== 5-Methoxyindoleacetic acid ==

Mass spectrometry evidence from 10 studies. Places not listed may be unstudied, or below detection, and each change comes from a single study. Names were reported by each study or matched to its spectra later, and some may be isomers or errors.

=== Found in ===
urine (Homo sapiens) | 2 studies
blood plasma (Mus musculus) | 2 studies
fibroblasts (Homo sapiens) | 1 study
blood serum (Homo sapiens) | 1 study
blood plasma (Macaca mulatta) | 1 study
small intestine contents (Mus musculus) | 1 study
liver (Mus musculus) | 1 study
blood serum (Mus musculus) | 1 study

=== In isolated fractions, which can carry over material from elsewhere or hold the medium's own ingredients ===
brain, tissue homogenate supernatant (Mus musculus with Staphylococcus aureus) | 1 study
galea, tissue homogenate supernatant (Mus musculus with Staphylococcus aureus) | 1 study
periprosthetic tissue, tissue homogenate supernatant (Mus musculus with Staphylococcus aureus) | 1 study

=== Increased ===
urine of patients with lung cancer; last week before death vs more than 12 weeks before death: 3.2x (n=25)

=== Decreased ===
serum of 6-week-old female CB-17 SCID mice; high-fat diet vs normal diet: quantified only in Normal diet (n=5)